## Protein content of porcine IPEC-J2 intestinal epithelial cells transfected with a control microRNA mimic (rows 1–341 of 2049)

IPEC-J2 is a non-transformed epithelial cell line derived from the jejunum of a neonatal piglet and is widely used to model the pig intestinal lining. These cells were transfected by lipofection with a non-targeting negative-control microRNA mimic and left uninfected. They serve as the baseline for experiments that overexpress miR-215, a microRNA that falls in the pig ileum during Salmonella infection. Whole-cell lysates were analysed by label-free proteomics.

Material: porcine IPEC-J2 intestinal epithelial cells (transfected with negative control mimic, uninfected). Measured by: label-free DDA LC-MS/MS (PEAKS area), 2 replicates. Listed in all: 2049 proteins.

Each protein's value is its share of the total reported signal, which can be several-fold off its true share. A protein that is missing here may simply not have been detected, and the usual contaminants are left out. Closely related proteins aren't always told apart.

1. ANXA2 – Annexin  58000 ppm
2. HSPA8 – Uncharacterized protein  34000 ppm
3. HSPB1 – Heat shock 27 kDa protein  32000 ppm
4. HSPA5 – 78 kDa glucose-regulated protein  28000 ppm
5. GAPDH – Glyceraldehyde-3-phosphate dehydrogenase  28000 ppm
6. EEF2 – Eukaryotic translation elongation factor 2  24000 ppm
7. ANXA1 – Annexin  20000 ppm
8. ENO1 – 2-phospho-D-glycerate hydro-lyase  16000 ppm
9. HSPD1 – 60 kDa chaperonin  15000 ppm
10. ANXA8 – Annexin  14000 ppm
11. NCL – Nucleolin  12000 ppm
12. P4HB – Protein disulfide-isomerase  9200 ppm
13. GLUD1 – Glutamate dehydrogenase (NAD(P)(+))  9200 ppm
14. HSPA9 – 75 kDa glucose-regulated protein  9100 ppm
15. HSP90AB1 – HATPase_c domain-containing protein  8900 ppm
16. PDIA3 – Protein disulfide-isomerase  8800 ppm
17. PPIA – Peptidyl-prolyl cis-trans isomerase A  8600 ppm
18. EZR – Ezrin  8600 ppm
19. ATP5F1B – ATP synthase subunit beta  8200 ppm
20. CLIC1 – Chloride intracellular channel protein  7700 ppm
21. KRT18 – Keratin 18  7700 ppm
22. TKT – Transketolase  7400 ppm
23. ACTN1 – Uncharacterized protein  7200 ppm
24. YWHAZ – Tyrosine 3-monooxygenase/tryptophan 5-monooxygenase activation protein zeta  7100 ppm
25. VCP – 15S Mg(2+)-ATPase p97 subunit  7000 ppm
26. P62802 – Histone H4  7000 ppm
27. PGK1 – Phosphoglycerate kinase  7000 ppm
28. CLTC – Clathrin heavy chain  6500 ppm
29. HSP90AA1 – Heat shock protein HSP 90-alpha  6300 ppm
30. NPM1 – Nucleophosmin  6200 ppm
31. HSPA4 – Heat shock 70 kDa protein 4  6200 ppm
32. EEF1G – Elongation factor 1-gamma  5600 ppm
33. MDH2 – Malate dehydrogenase  5400 ppm
34. CKAP4 – Cytoskeleton associated protein 4  5100 ppm
35. FASN – Beta-ketoacyl-[acyl-carrier-protein] synthase I  5100 ppm
36. ANXA5 – Annexin  4700 ppm
37. RPSA – Small ribosomal subunit protein uS2  4600 ppm
38. RPS3 – Small ribosomal subunit protein uS3  4400 ppm
39. CALR – Calreticulin  4300 ppm
40. LGALS3 – Galectin  4300 ppm
41. TUBB – Tubulin beta chain  4300 ppm
42. PGAM1 – Phosphoglycerate mutase  4100 ppm
43. CFL1 – Cofilin non-muscle isoform  3800 ppm
44. DYNC1H1 – Uncharacterized protein  3800 ppm
45. LDHA – L-lactate dehydrogenase  3700 ppm
46. HYOU1 – Hypoxia up-regulated 1  3700 ppm
47. IQGAP1 – Uncharacterized protein  3600 ppm
48. AHNAK – AHNAK nucleoprotein  3600 ppm
49. RPLP0 – Large ribosomal subunit protein uL10  3600 ppm
50. RPS3A – 40S ribosomal protein S3a  3500 ppm
51. PDIA4 – Protein disulfide-isomerase  3400 ppm
52. GOT2 – Aspartate aminotransferase  3200 ppm
53. PKM – Multifunctional fusion protein  3200 ppm
54. RPL5 – 60S ribosomal protein L5  3000 ppm
55. TAGLN2 – Transgelin  3000 ppm
56. LDHB – L-lactate dehydrogenase  3000 ppm
57. HNRNPK – Heterogeneous nuclear ribonucleoprotein K  2900 ppm
58. LASP1 – LIM and SH3 domain protein 1  2900 ppm
59. ACLY – ATP-citrate synthase  2900 ppm
60. VDAC2 – Non-selective voltage-gated ion channel VDAC2  2900 ppm
61. CCT3 – T-complex protein 1 subunit gamma  2800 ppm
62. THBS1 – Thrombospondin 1  2700 ppm
63. ASNS – Asparagine synthetase [glutamine-hydrolyzing]  2700 ppm
64. MSN – Moesin  2700 ppm
65. VDAC1 – Non-selective voltage-gated ion channel VDAC1  2700 ppm
66. STIP1 – Stress induced phosphoprotein 1  2700 ppm
67. HNRNPA1 – Helix-destabilizing protein  2600 ppm
68. CKB – Creatine kinase B-type  2600 ppm
69. EEF1D – Uncharacterized protein  2500 ppm
70. PDLIM1 – PDZ and LIM domain 1  2400 ppm
71. PCNA – Proliferating cell nuclear antigen  2400 ppm
72. AHCY – Adenosylhomocysteinase  2400 ppm
73. RPL4 – 60S ribosomal protein L4  2300 ppm
74. GANAB – Neutral alpha-glucosidase AB  2300 ppm
75. PTBP1 – Polypyrimidine tract-binding protein 1  2300 ppm
76. KPNB1 – Karyopherin subunit beta 1  2200 ppm
77. CCT8 – CCT-theta  2100 ppm
78. PFN1 – Profilin  2100 ppm
79. LGALS1 – Galectin  2100 ppm
80. RACK1 – Small ribosomal subunit protein RACK1  2100 ppm
81. CCT2 – CCT-beta  2000 ppm
82. KHSRP – KH-type splicing regulatory protein  2000 ppm
83. UBA1 – Ubiquitin-activating enzyme E1  2000 ppm
84. ALDOA – Fructose-bisphosphate aldolase  2000 ppm
85. ACAT1 – Acetyl-CoA acetyltransferase 1  1900 ppm
86. F3 – Tissue factor  1900 ppm
87. CRK – 14_3_3 domain-containing protein  1900 ppm
88. SLC25A3 – Phosphate carrier protein mitochondrial  1800 ppm
89. CCT4 – T-complex protein 1 subunit delta  1800 ppm
90. CSE1L – Chromosome segregation 1-like protein  1800 ppm
91. LRPPRC – Leucine rich pentatricopeptide repeat containing  1800 ppm
92. PDIA6 – Protein disulfide-isomerase A6  1800 ppm
93. TAGLN – Transgelin  1800 ppm
94. RPL7A – 60S ribosomal protein L7a  1700 ppm
95. TLN1 – Talin 1  1700 ppm
96. PCBP1 – Uncharacterized protein  1700 ppm
97. RNH1 – Ribonuclease inhibitor  1700 ppm
98. RPS2 – 40S ribosomal protein S2  1700 ppm
99. EPS8L2 – EPS8 like 2  1600 ppm
100. HNRNPAB – Heterogeneous nuclear ribonucleoprotein A/B isoform b  1600 ppm
101. DHX9 – DEAH box protein 9  1600 ppm
102. RPS4X – 40S ribosomal protein S4  1600 ppm
103. SND1 – Staphylococcal nuclease domain-containing protein  1600 ppm
104. CD2AP – CD2-associated protein  1600 ppm
105. ILF3 – Interleukin enhancer binding factor 3  1600 ppm
106. GFPT1 – Glutamine--fructose-6-phosphate transaminase (isomerizing)  1600 ppm
107. ACTN4 – Actinin alpha 4  1600 ppm
108. RPL6 – Large ribosomal subunit protein eL6  1600 ppm
109. CNN2 – Calponin  1600 ppm
110. PRDX6 – Peroxiredoxin-6  1600 ppm
111. RPL3 – 60S ribosomal protein L3  1600 ppm
112. ARHGDIA – Rho GDP dissociation inhibitor alpha  1600 ppm
113. COPG1 – Coatomer subunit gamma  1500 ppm
114. RPL10A – Ribosomal protein  1500 ppm
115. COPB1 – Coatomer subunit beta  1500 ppm
116. WDR1 – WD repeat domain 1  1500 ppm
117. CAP1 – Adenylyl cyclase-associated protein  1500 ppm
118. PLS1 – Plastin 1  1400 ppm
119. EIF4A1 – RNA helicase  1400 ppm
120. PHB – Prohibitin  1400 ppm
121. GARS1 – Diadenosine tetraphosphate synthetase  1400 ppm
122. TCP1 – CCT-alpha  1400 ppm
123. TALDO1 – Transaldolase  1400 ppm
124. PRDX1 – Peroxiredoxin-1  1400 ppm
125. CCT5 – CCT-epsilon  1400 ppm
126. MAPRE1 – APC-binding protein EB1  1400 ppm
127. LMNB1 – Lamin B1  1300 ppm
128. SFPQ – Splicing factor proline and glutamine rich  1300 ppm
129. LOC100127131 – Tubulin alpha chain  1300 ppm
130. TGM2 – Transglutaminase 2  1300 ppm
131. FN1 – Fibronectin  1300 ppm
132. TXN – Thioredoxin  1300 ppm
133. PHB2 – Prohibitin  1200 ppm
134. PABPC1 – Polyadenylate-binding protein  1200 ppm
135. RPS5 – 40S ribosomal protein S5  1200 ppm
136. HMGB1 – High mobility group protein 1  1200 ppm
137. NME2 – Nucleoside diphosphate kinase  1200 ppm
138. HSP90B1 – Endoplasmin  1200 ppm
139. MDH1 – Malate dehydrogenase  1200 ppm
140. TPI1 – Triosephosphate isomerase  1200 ppm
141. COPA – Coatomer subunit alpha  1200 ppm
142. ACAT2 – Acetyl-CoA acetyltransferase 2  1200 ppm
143. RAN – GTP-binding nuclear protein Ran  1200 ppm
144. SSB – Lupus La protein  1200 ppm
145. EEF1B – Elongation factor 1-beta  1200 ppm
146. EPRS1 – Glutamyl-tRNA synthetase  1200 ppm
147. XPO5 – Exportin 5  1200 ppm
148. ATP5F1A – ATP synthase subunit alpha  1100 ppm
149. SEPTIN2 – Septin  1100 ppm
150. RPS6 – 40S ribosomal protein S6  1100 ppm
151. ITGB1 – Integrin beta  1100 ppm
152. KRT7 – Keratin 7  1100 ppm
153. ANXA6 – Annexin  1100 ppm
154. DLD – Dihydrolipoyl dehydrogenase  1100 ppm
155. HNRNPF – Heterogeneous nuclear ribonucleoprotein F  1100 ppm
156. FDPS – Farnesyl diphosphate synthase  1100 ppm
157. C9H1orf116 – Chromosome 9 C1orf116 homolog  1100 ppm
158. TARS1 – Threonyl-tRNA synthetase  1100 ppm
159. HNRNPA3 – Heterogeneous nuclear ribonucleoprotein A3 isoform a  1100 ppm
160. RPL7 – Ribosomal protein L7  1100 ppm
161. PLS3 – Plastin 3  1000 ppm
162. GLS – Glutaminase  1000 ppm
163. RDX – Radixin  1000 ppm
164. OTUB1 – Ubiquitin thioesterase  1000 ppm
165. PPL – Periplakin  1000 ppm
166. NUDT3 – S10_plectin domain-containing protein  990 ppm
167. ATP1A1 – Sodium/potassium-transporting ATPase subunit alpha  990 ppm
168. CCT6A – Uncharacterized protein  980 ppm
169. CTNND1 – Catenin delta 1  970 ppm
170. SARS1 – Seryl-tRNA synthetase  950 ppm
171. CAPN2 – Calcium-activated neutral proteinase 2  940 ppm
172. ACTR3 – Actin-like protein 3  940 ppm
173. ANXA7 – Annexin  940 ppm
174. DDX3X – RNA helicase  930 ppm
175. BCAT1 – Branched-chain-amino-acid aminotransferase  930 ppm
176. NAP1L1 – Nucleosome assembly protein 1 like 1  930 ppm
177. RAB7A – RAB7A member RAS oncogene family  920 ppm
178. NONO – Non-POU domain containing octamer binding  920 ppm
179. AARS1 – Alanine--tRNA ligase  910 ppm
180. HSP70.2 – Heat shock protein 70.2  890 ppm
181. TUFM – Elongation factor Tu  870 ppm
182. RPL29 – 60S ribosomal protein L29  870 ppm
183. ACOT9 – Acyl-CoA thioesterase 9  860 ppm
184. DDX21 – RNA helicase  860 ppm
185. PCK2 – Phosphoenolpyruvate carboxykinase (GTP)  850 ppm
186. Jup – Junction plakoglobin  850 ppm
187. PDCD6IP – BRO1 domain-containing protein  850 ppm
188. IDH2 – Isocitrate dehydrogenase  840 ppm
189. WARS1 – Tryptophan--tRNA ligase, cytoplasmic  840 ppm
190. UQCRC2 – Ubiquinol-cytochrome c reductase core protein 2  840 ppm
191. RARS1 – Arginine--tRNA ligase cytoplasmic  830 ppm
192. SEPTIN9 – Septin 9  830 ppm
193. PSMA1 – Proteasome subunit alpha type  810 ppm
194. RPL23A – Ribosomal protein L23a  810 ppm
195. PEBP1 – Uncharacterized protein  810 ppm
196. TPM4 – Tropomyosin alpha-4 chain  810 ppm
197. MCM7 – DNA replication licensing factor MCM7  800 ppm
198. MARS1 – Methionine--tRNA ligase cytoplasmic  790 ppm
199. MAP4 – Microtubule-associated protein  780 ppm
200. GART – Trifunctional purine biosynthetic protein adenosine-3  770 ppm
201. SLC25A24 – Solute carrier family 25 member 24  770 ppm
202. SEPTIN7 – Septin  760 ppm
203. LARS1 – Leucyl-tRNA synthetase  760 ppm
204. COPB2 – Coatomer subunit beta'  760 ppm
205. DLAT – Acetyltransferase component of pyruvate dehydrogenase complex  750 ppm
206. NPEPPS – Aminopeptidase  750 ppm
207. NACA – NAC-A/B domain-containing protein  740 ppm
208. IGF2BP1 – IGF-II mRNA-binding protein 1  740 ppm
209. GSTO1 – Glutathione S-transferase omega-1  740 ppm
210. MACROH2A1 – Core histone macro-H2A  730 ppm
211. GPRC5A – G protein-coupled receptor class C group 5 member A  730 ppm
212. ITGA2 – Integrin subunit alpha 2  730 ppm
213. MVP – Major vault protein  720 ppm
214. RPS19 – 40S ribosomal protein S19  720 ppm
215. RPL8 – 60S ribosomal protein L8  720 ppm
216. EIF3A – Eukaryotic translation initiation factor 3 subunit A  710 ppm
217. VAPB – Vesicle-associated membrane protein-associated protein B  710 ppm
218. APLP2 – Amyloid beta precursor like protein 2  710 ppm
219. RPL13 – 60S ribosomal protein L13  710 ppm
220. SRSF3 – Serine and arginine rich splicing factor 3  710 ppm
221. VARS1 – Valyl-tRNA synthetase  710 ppm
222. HNRNPL – Uncharacterized protein  700 ppm
223. NSFL1C – NSFL1 cofactor p47  700 ppm
224. DIAPH1 – Diaphanous related formin 1  700 ppm
225. CS – Citrate synthase, mitochondrial  700 ppm
226. RRM1 – Ribonucleoside-diphosphate reductase  700 ppm
227. LONP1 – Lon protease homolog mitochondrial  700 ppm
228. OGDH – Oxoglutarate dehydrogenase (succinyl-transferring)  700 ppm
229. RPS25 – 40S ribosomal protein S25  690 ppm
230. CORO1C – Coronin  690 ppm
231. G6PD – Glucose-6-phosphate 1-dehydrogenase  680 ppm
232. PSMD1 – 26S proteasome non-ATPase regulatory subunit 1  680 ppm
233. CTNNA1 – Catenin alpha 1  670 ppm
234. RPL21 – Large ribosomal subunit protein eL21  670 ppm
235. RPL30 – 60S ribosomal protein L30  660 ppm
236. RPS13 – 40S ribosomal protein S13  660 ppm
237. GPD2 – Glycerol-3-phosphate dehydrogenase  660 ppm
238. EIF4H – Eukaryotic translation initiation factor 4H  650 ppm
239. MAPK1 – Mitogen-activated protein kinase  650 ppm
240. CYC1 – Cytochrome c1  650 ppm
241. TJP2 – Uncharacterized protein  650 ppm
242. MCM3 – DNA helicase  640 ppm
243. YWHAH – Tyrosine 3-monooxygenase/tryptophan 5-monooxygenase activation protein eta  640 ppm
244. YBX1 – Y-box binding protein 1  630 ppm
245. PSMC3 – AAA domain-containing protein  630 ppm
246. FH – Fumarate hydratase mitochondrial  630 ppm
247. ANXA11 – Annexin  620 ppm
248. CDV3 – CDV3 homolog  620 ppm
249. PPP2R1A – Serine/threonine-protein phosphatase 2A 65 kDa regulatory subunit A alpha isoform  620 ppm
250. ALYREF – Aly/REF export factor  620 ppm
251. ILF2 – Interleukin enhancer binding factor 2  620 ppm
252. ATIC – 5-aminoimidazole-4-carboxamide ribonucleotide formyltransferase  610 ppm
253. EIF2S1 – Eukaryotic translation initiation factor 2 subunit 1  610 ppm
254. SCEL – Sciellin  610 ppm
255. DDX5 – DEAD box protein 5  600 ppm
256. RPS8 – 40S ribosomal protein S8  600 ppm
257. ARCN1 – Coatomer subunit delta  600 ppm
258. RPS7 – 40S ribosomal protein S7  600 ppm
259. RPS18 – Small ribosomal subunit protein uS13  600 ppm
260. RPL12 – 60S ribosomal protein L12  600 ppm
261. PSMC6 – Proteasome 26S subunit ATPase 6  590 ppm
262. MCM2 – DNA replication licensing factor MCM2  590 ppm
263. TES – Testin  590 ppm
264. SUCLG1 – Succinate--CoA ligase  580 ppm
265. A0A5G2RFB8 – Histone H2A  580 ppm
266. QARS1 – Glutaminyl-tRNA synthetase  580 ppm
267. GLRX3 – Glutaredoxin 3  570 ppm
268. PSMA3 – Proteasome subunit alpha type  570 ppm
269. CAPZB – F-actin-capping protein subunit beta  560 ppm
270. UGGT1 – UDP-glucose glycoprotein glucosyltransferase 1  560 ppm
271. PDHB – Pyruvate dehydrogenase E1 component subunit beta  560 ppm
272. TRAP1 – TNF receptor associated protein 1  560 ppm
273. ATP5F1C – ATP synthase subunit gamma  550 ppm
274. PGD – 6-phosphogluconate dehydrogenase decarboxylating  550 ppm
275. RPN2 – Dolichyl-diphosphooligosaccharide--protein glycosyltransferase subunit 2  550 ppm
276. CAPZA1 – F-actin-capping protein subunit alpha  550 ppm
277. FLNB – Filamin B  550 ppm
278. ECHS1 – Enoyl-CoA hydratase mitochondrial  550 ppm
279. UQCRC1 – Ubiquinol-cytochrome c reductase core protein 1  550 ppm
280. TPT1 – Translationally-controlled tumor protein  540 ppm
281. REXO2 – Oligoribonuclease mitochondrial  540 ppm
282. CORO1B – Coronin  540 ppm
283. RPS17 – Small ribosomal subunit protein eS17  540 ppm
284. MTHFD1 – C-1-tetrahydrofolate synthase cytoplasmic  530 ppm
285. EIF3B – Eukaryotic translation initiation factor 3 subunit B  530 ppm
286. GPI – Glucose-6-phosphate isomerase  520 ppm
287. EIF6 – Eukaryotic translation initiation factor 6  520 ppm
288. PSMC2 – 26S proteasome AAA-ATPase subunit RPT1  520 ppm
289. MYO1B – Myosin IB  520 ppm
290. EIF5A – eIF-5a domain-containing protein  510 ppm
291. ATP5PO – ATP synthase peripheral stalk subunit OSCP  510 ppm
292. ATP6V1B2 – Vacuolar proton pump subunit B  510 ppm
293. CANX – Calnexin  510 ppm
294. LOX – Lysyl oxidase homolog  510 ppm
295. PPIB – Peptidyl-prolyl cis-trans isomerase  510 ppm
296. FUS – FUS RNA binding protein  500 ppm
297. MCM5 – DNA helicase  500 ppm
298. NIBAN2 – Niban apoptosis regulator 2  500 ppm
299. YWHAG – Uncharacterized protein  490 ppm
300. DLST – Dihydrolipoyllysine-residue succinyltransferase component of 2-oxoglutarate dehydrogenase complex, mitochondrial  490 ppm
301. HADHA – Trifunctional enzyme subunit alpha, mitochondrial  480 ppm
302. PSMA2 – Proteasome subunit alpha type  480 ppm
303. CLIC4 – Chloride intracellular channel protein  480 ppm
304. EIF2A – Eukaryotic translation initiation factor 2A  480 ppm
305. HMGB2 – High mobility group protein B2  480 ppm
306. SDHA – Succinate dehydrogenase [ubiquinone] flavoprotein subunit, mitochondrial  470 ppm
307. HK1 – Hexokinase  470 ppm
308. PSMA7 – Proteasome subunit alpha type  470 ppm
309. RPL19 – 60S ribosomal protein L19  470 ppm
310. HSPE1 – 10 kDa heat shock protein mitochondrial  470 ppm
311. MIF – Macrophage migration inhibitory factor  470 ppm
312. MCM4 – DNA helicase  460 ppm
313. CAPG – Macrophage-capping protein  460 ppm
314. SRSF1 – Serine/arginine-rich splicing factor 1  460 ppm
315. HNRNPR – Heterogeneous nuclear ribonucleoprotein R  450 ppm
316. PRKCSH – Glucosidase 2 subunit beta  450 ppm
317. RTCB – RNA-splicing ligase RtcB homolog  450 ppm
318. YWHAQ – 14-3-3 protein theta  450 ppm
319. PSMB1 – Proteasome subunit beta  450 ppm
320. IMMT – MICOS complex subunit MIC60  450 ppm
321. PSMC4 – 26S proteasome AAA-ATPase subunit RPT3  450 ppm
322. PSMA5 – Proteasome subunit alpha type-5  450 ppm
323. RPL14 – Large ribosomal subunit protein eL14  440 ppm
324. ACSL1 – Acyl-CoA synthetase long chain family member 1  440 ppm
325. S100A10 – Calpactin I light chain  440 ppm
326. PRORP – Proteasome subunit alpha type  430 ppm
327. RPL26 – KOW domain-containing protein  430 ppm
328. PRDX3 – Peroxiredoxin 3  430 ppm
329. YARS1 – Tyrosine--tRNA ligase  420 ppm
330. DDOST – Dolichyl-diphosphooligosaccharide--protein glycosyltransferase 48 kDa subunit  420 ppm
331. AIMP1 – Aminoacyl tRNA synthetase complex interacting multifunctional protein 1  420 ppm
332. XPO1 – Exportin 1  420 ppm
333. ACACA – Acetyl-CoA carboxylase 1  420 ppm
334. IDH1 – Isocitrate dehydrogenase  420 ppm
335. RRBP1 – Ribosome binding protein 1  410 ppm
336. KIF5B – Kinesin-like protein  410 ppm
337. PAK2 – Non-specific serine/threonine protein kinase  410 ppm
338. CDC42 – Cell division control protein 42 homolog  410 ppm
339. RPL10 – 60S ribosomal protein L10  410 ppm
340. RPL23 – Large ribosomal subunit protein uL14  410 ppm
341. NANS – LRRcap domain-containing protein  410 ppm

Annexins (ANXA2, ANXA1, ANXA8) and chaperones such as HSPA8, HSPB1, HSPA5 and HSPD1 lead the list, along with glycolytic enzymes like GAPDH and ENO1, a typical profile for cultured cells. Keratin 18 and ezrin rank high, consistent with a simple epithelium with microvilli.